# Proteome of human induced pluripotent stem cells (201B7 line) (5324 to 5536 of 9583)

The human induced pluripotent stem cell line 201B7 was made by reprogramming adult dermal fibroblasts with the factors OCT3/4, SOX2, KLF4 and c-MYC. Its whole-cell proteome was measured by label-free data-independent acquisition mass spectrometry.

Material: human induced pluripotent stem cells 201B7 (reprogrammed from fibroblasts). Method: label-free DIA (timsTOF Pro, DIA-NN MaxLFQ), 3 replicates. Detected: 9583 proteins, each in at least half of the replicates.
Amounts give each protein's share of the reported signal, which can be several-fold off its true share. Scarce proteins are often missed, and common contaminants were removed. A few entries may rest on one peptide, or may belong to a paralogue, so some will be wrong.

  ZYG11B [Q9C0D3] | 23 ppm
  SUV39H1 [O43463] | 23 ppm
  PUM2 [Q8TB72] | 23 ppm
  PPP1R21 [Q6ZMI0] | 23 ppm
  FUNDC2 [Q9BWH2] | 23 ppm
  SNTB2 [Q13425] | 23 ppm
  MED8 [Q96G25] | 23 ppm
  SPATS2 [Q86XZ4] | 23 ppm
  CUL7 [Q14999] | 23 ppm
  LRRC1 [Q9BTT6] | 23 ppm
  AGMAT [Q9BSE5] | 23 ppm
  STAU1 [O95793] | 23 ppm
  GMNN [O75496] | 23 ppm
  VPS39 [Q96JC1] | 23 ppm
  COPRS [Q9NQ92] | 23 ppm
  PLCG1 [P19174] | 23 ppm, found in 2 of 3
  ARHGAP5 [Q13017] | 23 ppm
  KCNA6 [P17658] | 23 ppm
  CBLB [Q13191] | 23 ppm
  SLC38A5 [Q8WUX1] | 23 ppm
  FIG4 [Q92562] | 23 ppm
  XYLT1 [Q86Y38] | 23 ppm
  ABCD4 [O14678] | 23 ppm
  INTS15 [Q96N11] | 23 ppm
  IFT80 [Q9P2H3] | 23 ppm
  HAUS3 [Q68CZ6] | 23 ppm
  STK38L [Q9Y2H1] | 23 ppm
  EGLN1 [Q9GZT9] | 23 ppm
  AKT2 [P31751] | 23 ppm
  SLC25A46 [Q96AG3] | 23 ppm
  ZCCHC17 [Q9NP64] | 23 ppm
  TRIM21 [P19474] | 23 ppm
  PNKD [Q8N490] | 23 ppm
  IFT52 [Q9Y366] | 23 ppm
  SNX30 [Q5VWJ9] | 23 ppm
  IGSF8 [Q969P0] | 23 ppm
  FASTKD3 [Q14CZ7] | 23 ppm
  TNIK [Q9UKE5] | 23 ppm
  EIF2AK3 [Q9NZJ5] | 23 ppm
  RDH14 [Q9HBH5] | 23 ppm
  SMAD2 [Q15796] | 23 ppm
  DHDDS [Q86SQ9] | 23 ppm
  RIPK2 [O43353] | 23 ppm
  ELP4 [Q96EB1] | 23 ppm
  PANK2 [Q9BZ23] | 23 ppm
  PTCH1 [Q13635] | 23 ppm
  CYP26A1 [O43174] | 23 ppm
  MLST8 [Q9BVC4] | 23 ppm
  DNAH8 [Q96JB1] | 23 ppm
  CACHD1 [Q5VU97] | 23 ppm
  PEG10 [Q86TG7] | 23 ppm
  HACE1 [Q8IYU2] | 23 ppm
  SNX15 [Q9NRS6] | 23 ppm
  NAP1L3 [Q99457] | 23 ppm
  GPC2 [Q8N158] | 23 ppm
  MT-ND3 [P03897] | 23 ppm
  GPSM1 [Q86YR5] | 23 ppm
  MED12 [Q93074] | 23 ppm
  WDR91 [A4D1P6] | 23 ppm
  ALS2 [Q96Q42] | 23 ppm
  KIAA1217 [Q5T5P2] | 23 ppm
  RTN2 [O75298] | 23 ppm
  HERC5 [Q9UII4] | 23 ppm
  LRRTM1 [Q86UE6] | 23 ppm
  IFT81 [Q8WYA0] | 23 ppm
  TBCK [Q8TEA7] | 23 ppm
  RASA3 [Q14644] | 23 ppm
  GABRB3 [P28472] | 23 ppm
  TCTN3 [Q6NUS6] | 22 ppm
  ABRAXAS1 [Q6UWZ7] | 22 ppm
  TAF1C [Q15572] | 22 ppm
  BTF3L4 [Q96K17] | 22 ppm
  KAT14 [Q9H8E8] | 22 ppm
  ACTR6 [Q9GZN1] | 22 ppm
  ZBTB33 [Q86T24] | 22 ppm
  DDA1 [Q9BW61] | 22 ppm
  RBM23 [Q86U06] | 22 ppm
  KIT [P10721] | 22 ppm
  BMPR1A [P36894] | 22 ppm
  LDHAL6A [Q6ZMR3] | 22 ppm
  GRHL2 [Q6ISB3] | 22 ppm
  PLXNB1 [O43157] | 22 ppm
  TRIM22 [Q8IYM9] | 22 ppm
  JMJD6 [Q6NYC1] | 22 ppm
  RNF41 [Q9H4P4] | 22 ppm
  ICA1 [Q05084] | 22 ppm
  MGRN1 [O60291] | 22 ppm
  UTP23 [Q9BRU9] | 22 ppm
  ARFGEF2 [Q9Y6D5] | 22 ppm
  GXYLT1 [Q4G148] | 22 ppm
  WWOX [Q9NZC7] | 22 ppm
  ATE1 [O95260] | 22 ppm
  SNX18 [Q96RF0] | 22 ppm
  RIMS3 [Q9UJD0] | 22 ppm
  CNOT8 [Q9UFF9] | 22 ppm
  CLPP [Q16740] | 22 ppm
  SDR39U1 [Q9NRG7] | 22 ppm
  CEMIP2 [Q9UHN6] | 22 ppm
  LIN7A [O14910] | 22 ppm
  PTER [Q96BW5] | 22 ppm
  TIMP2 [P16035] | 22 ppm
  ST14 [Q9Y5Y6] | 22 ppm
  FGFBP3 [Q8TAT2] | 22 ppm
  TSKU [Q8WUA8] | 22 ppm
  GTF2H4 [Q92759] | 22 ppm
  TGFBR1 [P36897] | 22 ppm
  CHODL [Q9H9P2] | 22 ppm
  FUCA2 [Q9BTY2] | 22 ppm
  UXS1 [Q8NBZ7] | 22 ppm
  DGLUCY [Q7Z3D6] | 22 ppm
  TYW5 [A2RUC4] | 22 ppm
  MPHOSPH6 [Q99547] | 22 ppm
  PI4KB [Q9UBF8] | 22 ppm
  PHYH [O14832] | 22 ppm
  SDHAF4 [Q5VUM1] | 22 ppm
  ARSB [P15848] | 22 ppm
  MICU2 [Q8IYU8] | 22 ppm
  RNF25 [Q96BH1] | 22 ppm
  ITFG2 [Q969R8] | 22 ppm
  BIN3 [Q9NQY0] | 22 ppm
  SARAF [Q96BY9] | 22 ppm
  BSDC1 [Q9NW68] | 22 ppm
  TSPYL1 [Q9H0U9] | 22 ppm
  UBE2J2 [Q8N2K1] | 22 ppm
  ARVCF [O00192] | 22 ppm
  MSANTD2 [Q6P1R3] | 22 ppm
  CFAP36 [Q96G28] | 22 ppm
  CCDC39 [Q9UFE4] | 22 ppm
  RCCD1 [A6NED2] | 22 ppm
  ATP7A [Q04656] | 22 ppm
  ASF1B [Q9NVP2] | 22 ppm
  MED21 [Q13503] | 22 ppm
  FBXL19 [Q6PCT2] | 22 ppm
  ZC3H8 [Q8N5P1] | 22 ppm
  STK35 [Q8TDR2] | 22 ppm
  EDEM3 [Q9BZQ6] | 22 ppm
  MAP1A [P78559] | 22 ppm
  TXNDC15 [Q96J42] | 22 ppm
  ZNF414 [Q96IQ9] | 22 ppm
  GEMIN2 [O14893] | 22 ppm, found in 2 of 3
  BRD9 [Q9H8M2] | 22 ppm
  KDM5A [P29375] | 22 ppm
  MTARC2 [Q969Z3] | 22 ppm
  RBSN [Q9H1K0] | 22 ppm
  ZNF628 [Q5EBL2] | 22 ppm
  MRPL51 [Q4U2R6] | 22 ppm
  FBN3 [Q75N90] | 22 ppm
  FAR2 [Q96K12] | 22 ppm
  SAMD9 [Q5K651] | 22 ppm
  ABHD4 [Q8TB40] | 22 ppm
  CAMK2G [Q13555] | 22 ppm
  PSKH2 [Q96QS6] | 22 ppm, found in 2 of 3
  ARL15 [Q9NXU5] | 22 ppm
  TBL1X [O60907] | 22 ppm
  TMEM192 [Q8IY95] | 22 ppm
  GPC1 [P35052] | 22 ppm
  MCUR1 [Q96AQ8] | 22 ppm
  CACTIN [Q8WUQ7] | 22 ppm
  LHPP [Q9H008] | 22 ppm
  C9orf72 [Q96LT7] | 22 ppm
  BCL2L1 [Q07817] | 22 ppm
  PLEKHF2 [Q9H8W4] | 22 ppm
  NKAP [Q8N5F7] | 22 ppm
  HRH3 [Q9Y5N1] | 22 ppm, found in 2 of 3
  USP9Y [O00507] | 22 ppm
  ZBTB39 [O15060] | 22 ppm
  TTC28 [Q96AY4] | 22 ppm
  SREBF2 [Q12772] | 22 ppm
  TMEM123 [Q8N131] | 22 ppm
  CCDC93 [Q567U6] | 22 ppm
  FAM133B [Q5BKY9] | 22 ppm
  TMEM143 [Q96AN5] | 22 ppm
  CCDC33 [Q8N5R6] | 22 ppm, found in 2 of 3
  ACSF3 [Q4G176] | 22 ppm
  SLC7A6OS [Q96CW6] | 22 ppm
  FLCN [Q8NFG4] | 22 ppm
  KIF1B [O60333] | 22 ppm
  TANGO6 [Q9C0B7] | 22 ppm
  DAB2IP [Q5VWQ8] | 22 ppm
  FCHSD1 [Q86WN1] | 22 ppm
  IFT122 [Q9HBG6] | 22 ppm
  WWC2 [Q6AWC2] | 22 ppm
  EHBP1 [Q8NDI1] | 22 ppm
  PYCR3 [Q53H96] | 22 ppm
  DENND6A [Q8IWF6] | 22 ppm
  H3Y2 [P0DPK5] | 22 ppm
  CASP2 [P42575] | 22 ppm
  WRN [Q14191] | 21 ppm
  SSBP3 [Q9BWW4] | 21 ppm
  MIF4GD [A9UHW6] | 21 ppm
  DCP1B [Q8IZD4] | 21 ppm
  OXNAD1 [Q96HP4] | 21 ppm
  GMEB2 [Q9UKD1] | 21 ppm
  APOBEC3F [Q8IUX4] | 21 ppm
  KDM4A [O75164] | 21 ppm
  FAM135A [Q9P2D6] | 21 ppm
  ANTXR1 [Q9H6X2] | 21 ppm
  GNPTG [Q9UJJ9] | 21 ppm
  EPHX2 [P34913] | 21 ppm
  PLPP2 [O43688] | 21 ppm
  PLEKHF1 [Q96S99] | 21 ppm
  CCDC127 [Q96BQ5] | 21 ppm
  TATDN3 [Q17R31] | 21 ppm
  ATAD3B [Q5T9A4] | 21 ppm
  MCRIP2 [Q9BUT9] | 21 ppm
  ALAD [P13716] | 21 ppm
  PDCD2 [Q16342] | 21 ppm
  CAVIN1 [Q6NZI2] | 21 ppm
  KCTD10 [Q9H3F6] | 21 ppm
  FBXL6 [Q8N531] | 21 ppm
  RAP1GAP2 [Q684P5] | 21 ppm
  NPAT [Q14207] | 21 ppm
  SEPHS2 [Q99611] | 21 ppm